DNA-binding protein (SCO0174) in Streptomyces coelicolor

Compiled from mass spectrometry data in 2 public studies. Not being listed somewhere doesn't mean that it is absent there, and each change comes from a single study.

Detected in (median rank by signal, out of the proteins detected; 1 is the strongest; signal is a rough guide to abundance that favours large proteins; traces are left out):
- cultured cells | rank 900 of 1900 (1 study)

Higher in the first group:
- 65 h vs 33 h after inoculation (after vs before phosphate depletion) — mycelium of Streptomyces coelicolor M1152 from batch fermentations — 2.1× (n=3)
- strain 2H1I vs wild type — Streptomyces coelicolor colonies grown on SFM agar — quantified only in 2H1I (n=3)
- strain 8H1B vs wild type — Streptomyces coelicolor colonies grown on SFM agar — quantified only in 8H1B (n=3)
- strain 9H1B vs wild type — Streptomyces coelicolor colonies grown on SFM agar — quantified only in 9H1B (n=3)